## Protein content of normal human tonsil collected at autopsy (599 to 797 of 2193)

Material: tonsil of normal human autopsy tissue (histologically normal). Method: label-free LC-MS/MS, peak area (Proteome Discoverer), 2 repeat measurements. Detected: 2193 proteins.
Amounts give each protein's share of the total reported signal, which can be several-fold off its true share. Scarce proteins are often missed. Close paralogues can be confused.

599. Ras-related protein Rab-33B (RAB33B) | 120 ppm
600. Ras-related protein Rab-39B (RAB39B) | 120 ppm
601. Small ribosomal subunit protein eS4, Y isoform 1 (RPS4Y1) | 120 ppm
602. Troponin T, slow skeletal muscle (TNNT1) | 120 ppm
603. Endoplasmic reticulum resident protein 44 (ERP44) | 120 ppm
604. Immunoglobulin heavy variable 3-74 (IGHV3-74) | 120 ppm, seen in 1 of 2
605. Galectin-3 (LGALS3) | 120 ppm
606. LIM domain-binding protein 3 (LDB3) | 120 ppm
607. Asporin (ASPN) | 120 ppm
608. Thioredoxin domain-containing protein 17 (TXNDC17) | 120 ppm
609. Far upstream element-binding protein 2 (KHSRP) | 120 ppm
610. Caveolin-1 (CAV1) | 120 ppm
611. Heat shock 70 kDa protein 4 (HSPA4) | 120 ppm
612. Ras-related protein Rab-6A (RAB6A) | 120 ppm
613. Ras-related protein Rab-6B (RAB6B) | 120 ppm
614. Tubulin beta-1 chain (TUBB1) | 120 ppm
615. Glutathione peroxidase 1 (GPX1) | 120 ppm
616. Complement component C9 (C9) | 120 ppm
617. 3-hydroxyacyl-CoA dehydrogenase type-2 (HSD17B10) | 120 ppm
618. ATP-dependent RNA helicase A (DHX9) | 120 ppm
619. CYFIP-related Rac1 interactor B (CYRIB) | 120 ppm
620. Glycine--tRNA ligase (GARS1) | 120 ppm
621. Programmed cell death 6-interacting protein (PDCD6IP) | 120 ppm
622. Lactoylglutathione lyase (GLO1) | 120 ppm
623. Proteasome subunit beta type-10 (PSMB10) | 120 ppm
624. Purine nucleoside phosphorylase (PNP) | 120 ppm
625. Non-selective voltage-gated ion channel VDAC3 (VDAC3) | 120 ppm
626. Ras-related protein Rab-3D (RAB3D) | 120 ppm
627. Ras-related protein Rab-3A (RAB3A) | 120 ppm
628. Stress-induced-phosphoprotein 1 (STIP1) | 120 ppm
629. Spliceosome RNA helicase DDX39B (DDX39B) | 120 ppm
630. Adenine phosphoribosyltransferase (APRT) | 110 ppm
631. Protein SET (SET) | 110 ppm
632. Septin-9 (SEPTIN9) | 110 ppm
633. Nuclear transport factor 2 (NUTF2) | 110 ppm, seen in 1 of 2
634. Large ribosomal subunit protein uL3 (RPL3) | 110 ppm
635. Serine--tRNA ligase, cytoplasmic (SARS1) | 110 ppm
636. Costars family protein ABRACL (ABRACL) | 110 ppm
637. Catalase (CAT) | 110 ppm
638. Ras-related protein Rab-5A (RAB5A) | 110 ppm
639. Puromycin-sensitive aminopeptidase (NPEPPS) | 110 ppm
640. Ly6/PLAUR domain-containing protein 3 (LYPD3) | 110 ppm
641. Septin-11 (SEPTIN11) | 110 ppm
642. Large ribosomal subunit protein eL38 (RPL38) | 110 ppm
643. Guanylate-binding protein 2 (GBP2) | 110 ppm
644. Small ribosomal subunit protein uS17 (RPS11) | 110 ppm
645. Cytoplasmic dynein 1 heavy chain 1 (DYNC1H1) | 110 ppm
646. Guanine nucleotide-binding protein G(I)/G(S)/G(T) subunit beta-2 (GNB2) | 110 ppm
647. Inorganic pyrophosphatase (PPA1) | 110 ppm
648. Ran-specific GTPase-activating protein (RANBP1) | 110 ppm
649. Desmoglein-3 (DSG3) | 110 ppm
650. Lamin-B2 (LMNB2) | 110 ppm
651. Transcription intermediary factor 1-beta (TRIM28) | 110 ppm
652. Tyrosine-protein phosphatase non-receptor type 6 (PTPN6) | 110 ppm
653. Protein NipSnap homolog 2 (NIPSNAP2) | 110 ppm
654. Aflatoxin B1 aldehyde reductase member 2 (AKR7A2) | 110 ppm
655. Polyadenylate-binding protein 1 (PABPC1) | 110 ppm
656. Endoplasmic reticulum aminopeptidase 1 (ERAP1) | 110 ppm
657. Replication protein A 14 kDa subunit (RPA3) | 110 ppm, seen in 1 of 2
658. Importin subunit beta-1 (KPNB1) | 110 ppm
659. Lactotransferrin (LTF) | 110 ppm
660. Tryptophan--tRNA ligase, cytoplasmic (WARS1) | 110 ppm
661. U6 snRNA-associated Sm-like protein LSm3 (LSM3) | 110 ppm
662. Actin-related protein 2/3 complex subunit 1B (ARPC1B) | 110 ppm
663. Ras-related protein Rab-7a (RAB7A) | 100 ppm
664. Cornifin-A (SPRR1A) | 100 ppm
665. Septin-8 (SEPTIN8) | 100 ppm
666. Biliverdin reductase A (BLVRA) | 100 ppm
667. Cathepsin G (CTSG) | 100 ppm
668. Solute carrier family 2, facilitated glucose transporter member 2 (SLC2A2) | 100 ppm
669. Small ribosomal subunit protein eS26 (RPS26) | 100 ppm
670. Alpha-aminoadipic semialdehyde dehydrogenase (ALDH7A1) | 100 ppm
671. Syntaxin-7 (STX7) | 100 ppm
672. NPC intracellular cholesterol transporter 2 (NPC2) | 100 ppm
673. Vasodilator-stimulated phosphoprotein (VASP) | 100 ppm
674. Glutathione reductase, mitochondrial (GSR) | 100 ppm
675. Guanine nucleotide-binding protein G(I)/G(S)/G(T) subunit beta-1 (GNB1) | 100 ppm
676. Methyl-CpG-binding protein 2 (MECP2) | 100 ppm
677. Complement C1q subcomponent subunit C (C1QC) | 100 ppm
678. Tetranectin (CLEC3B) | 100 ppm
679. Alpha-2-antiplasmin (SERPINF2) | 100 ppm
680. Aminopeptidase B (RNPEP) | 100 ppm
681. T-complex protein 1 subunit beta (CCT2) | 100 ppm
682. Thioredoxin reductase 1, cytoplasmic (TXNRD1) | 100 ppm
683. Heterogeneous nuclear ribonucleoprotein L-like (HNRNPLL) | 100 ppm
684. Heterogeneous nuclear ribonucleoprotein A0 (HNRNPA0) | 100 ppm
685. Platelet-activating factor acetylhydrolase IB subunit alpha2 (PAFAH1B2) | 100 ppm
686. Calponin-2 (CNN2) | 100 ppm
687. NADH-ubiquinone oxidoreductase 75 kDa subunit, mitochondrial (NDUFS1) | 100 ppm
688. Interleukin enhancer-binding factor 3 (ILF3) | 100 ppm
689. T-complex protein 1 subunit gamma (CCT3) | 99 ppm
690. Isochorismatase domain-containing protein 2 (ISOC2) | 99 ppm
691. Probable ATP-dependent RNA helicase DDX5 (DDX5) | 98 ppm
692. 6-phosphogluconolactonase (PGLS) | 98 ppm
693. Guanine nucleotide-binding protein G(i) subunit alpha-3 (GNAI3) | 98 ppm
694. ATP-dependent RNA helicase DDX39A (DDX39A) | 98 ppm
695. T-complex protein 1 subunit zeta (CCT6A) | 97 ppm
696. Proteasome subunit alpha type-1 (PSMA1) | 97 ppm
697. Bifunctional purine biosynthesis protein ATIC (ATIC) | 97 ppm
698. Calpain small subunit 1 (CAPNS1) | 97 ppm
699. RNA-binding motif protein, X-linked-like-2 (RBMXL2) | 97 ppm, seen in 1 of 2
700. Osteoclast-stimulating factor 1 (OSTF1) | 96 ppm
701. Small ribosomal subunit protein uS8 (RPS15A) | 96 ppm
702. Ribosome-binding protein 1 (RRBP1) | 96 ppm
703. Ubiquitin thioesterase OTUB1 (OTUB1) | 95 ppm
704. Extended synaptotagmin-1 (ESYT1) | 95 ppm
705. Cytoskeleton-associated protein 4 (CKAP4) | 95 ppm
706. Small ribosomal subunit protein eS6 (RPS6) | 95 ppm
707. Ubiquitin-conjugating enzyme E2 variant 2 (UBE2V2) | 95 ppm
708. Small ribosomal subunit protein eS17 (RPS17) | 95 ppm
709. Serine/threonine-protein phosphatase 2A 65 kDa regulatory subunit A alpha isoform (PPP2R1A) | 95 ppm
710. Calpain-2 catalytic subunit (CAPN2) | 94 ppm
711. C-C motif chemokine 21 (CCL21) | 94 ppm
712. Dolichyl-diphosphooligosaccharide--protein glycosyltransferase 48 kDa subunit (DDOST) | 94 ppm
713. Enoyl-CoA hydratase, mitochondrial (ECHS1) | 93 ppm
714. Alpha-adducin (ADD1) | 93 ppm
715. Peptidyl-prolyl cis-trans isomerase-like 3 (PPIL3) | 93 ppm, seen in 1 of 2
716. Immunoglobulin heavy variable 6-1 (IGHV6-1) | 93 ppm
717. Phosphatidylinositol 5-phosphate 4-kinase type-2 alpha (PIP4K2A) | 92 ppm
718. Splicing factor 3B subunit 3 (SF3B3) | 92 ppm
719. Fermitin family homolog 3 (FERMT3) | 92 ppm
720. Flavin reductase (NADPH) (BLVRB) | 92 ppm
721. Leucine-rich repeat serine/threonine-protein kinase 2 (LRRK2) | 92 ppm, seen in 1 of 2
722. Small nuclear ribonucleoprotein Sm D3 (SNRPD3) | 92 ppm
723. Proteasome subunit alpha type-6 (PSMA6) | 92 ppm
724. Synaptophysin-like protein 1 (SYPL1) | 91 ppm, seen in 1 of 2
725. Calpastatin (CAST) | 91 ppm
726. CD59 glycoprotein (CD59) | 91 ppm
727. Polyadenylate-binding protein 1-like 2 (PABPC1L2A) | 91 ppm
728. Thy-1 membrane glycoprotein (THY1) | 89 ppm
729. Heterogeneous nuclear ribonucleoprotein U-like protein 2 (HNRNPUL2) | 89 ppm
730. THO complex subunit 4 (ALYREF) | 89 ppm, seen in 1 of 2
731. Microtubule-associated protein 4 (MAP4) | 89 ppm
732. Complement C1r subcomponent (C1R) | 89 ppm
733. Ras-related protein Rab-2A (RAB2A) | 89 ppm
734. Signal transducer and activator of transcription 1-alpha/beta (STAT1) | 89 ppm
735. Guanine nucleotide-binding protein subunit beta-4 (GNB4) | 88 ppm
736. Glucosamine-6-phosphate deaminase 1 (GNPDA1) | 88 ppm
737. ATP synthase F(1) complex subunit gamma, mitochondrial (ATP5F1C) | 88 ppm
738. Multiple PDZ domain protein (MPDZ) | 87 ppm, seen in 1 of 2
739. Heat shock 70 kDa protein 4L (HSPA4L) | 87 ppm, seen in 1 of 2
740. Serine/arginine-rich splicing factor 7 (SRSF7) | 87 ppm
741. Myosin regulatory light polypeptide 9 (MYL9) | 87 ppm, seen in 1 of 2
742. Ribosomal protein eL42-like (RPL36AL) | 87 ppm, seen in 1 of 2
743. Putative hydrolase DDAH2 (DDAH2) | 87 ppm
744. Glutathione S-transferase Mu 2 (GSTM2) | 86 ppm
745. Protein S100-A8 (S100A8) | 86 ppm
746. EH domain-containing protein 2 (EHD2) | 86 ppm
747. Serine/threonine-protein phosphatase 2A activator (PTPA) | 86 ppm
748. ATP synthase peripheral stalk subunit OSCP, mitochondrial (ATP5PO) | 86 ppm
749. Calcium-binding protein 39 (CAB39) | 85 ppm
750. Myosin-binding protein C, slow-type (MYBPC1) | 85 ppm
751. Tubulin polymerization-promoting protein family member 3 (TPPP3) | 85 ppm
752. BTB/POZ domain-containing protein KCTD16 (KCTD16) | 85 ppm
753. Talin-2 (TLN2) | 84 ppm
754. Pyruvate dehydrogenase E1 component subunit beta, mitochondrial (PDHB) | 84 ppm
755. Nucleosome assembly protein 1-like 1 (NAP1L1) | 84 ppm
756. Vesicle-trafficking protein SEC22b (SEC22B) | 84 ppm
757. Platelet-derived growth factor receptor beta (PDGFRB) | 84 ppm
758. Mast/stem cell growth factor receptor Kit (KIT) | 84 ppm
759. Platelet-derived growth factor receptor alpha (PDGFRA) | 84 ppm
760. Small ribosomal subunit protein eS7 (RPS7) | 83 ppm
761. Apolipoprotein D (APOD) | 83 ppm
762. ATP synthase F(0) complex subunit e, mitochondrial (ATP5ME) | 83 ppm, seen in 1 of 2
763. N-acetylmuramoyl-L-alanine amidase (PGLYRP2) | 83 ppm
764. BTB/POZ domain-containing protein KCTD12 (KCTD12) | 83 ppm
765. Proliferation-associated protein 2G4 (PA2G4) | 83 ppm
766. 26S proteasome regulatory subunit 10B (PSMC6) | 83 ppm
767. Large ribosomal subunit protein uL13 (RPL13A) | 82 ppm
768. Acidic leucine-rich nuclear phosphoprotein 32 family member B (ANP32B) | 82 ppm
769. Ubiquitin/ISG15-conjugating enzyme E2 L6 (UBE2L6) | 82 ppm
770. Glutathione S-transferase Mu 3 (GSTM3) | 82 ppm
771. Importin-5 (IPO5) | 82 ppm
772. Omega-amidase NIT2 (NIT2) | 81 ppm
773. Tubulin beta-8 chain (TUBB8) | 81 ppm
774. Large ribosomal subunit protein eL31 (RPL31) | 80 ppm
775. V-type proton ATPase subunit B, kidney isoform (ATP6V1B1) | 80 ppm
776. Tapasin (TAPBP) | 80 ppm
777. N-acetylneuraminate-9-phosphate synthase (NANS) | 80 ppm
778. Valine--tRNA ligase (VARS1) | 80 ppm
779. Large ribosomal subunit protein eL27 (RPL27) | 80 ppm
780. Immunoglobulin kappa variable 3D-11 (IGKV3D-11) | 80 ppm, seen in 1 of 2
781. Programmed cell death protein 4 (PDCD4) | 79 ppm
782. Isocitrate dehydrogenase [NAD] subunit alpha, mitochondrial (IDH3A) | 79 ppm
783. Succinyl-CoA:3-ketoacid coenzyme A transferase 1, mitochondrial (OXCT1) | 79 ppm
784. Guanylate-binding protein 1 (GBP1) | 79 ppm
785. Cytoplasmic aconitate hydratase (ACO1) | 79 ppm
786. Ankyrin-1 (ANK1) | 79 ppm
787. Large ribosomal subunit protein uL18 (RPL5) | 78 ppm
788. Ubiquitin-conjugating enzyme E2 variant 1 (UBE2V1) | 78 ppm
789. Proteasome subunit beta type-3 (PSMB3) | 78 ppm
790. Serum amyloid P-component (APCS) | 78 ppm
791. DNA repair nuclease/redox regulator APEX1 (APEX1) | 78 ppm
792. Inorganic pyrophosphatase 2, mitochondrial (PPA2) | 78 ppm
793. Electron transfer flavoprotein subunit alpha, mitochondrial (ETFA) | 78 ppm
794. RuvB-like 1 (RUVBL1) | 78 ppm
795. Isocitrate dehydrogenase [NADP] cytoplasmic (IDH1) | 78 ppm
796. DNA-dependent protein kinase catalytic subunit (PRKDC) | 77 ppm
797. Microsomal glutathione S-transferase 2 (MGST2) | 77 ppm, seen in 1 of 2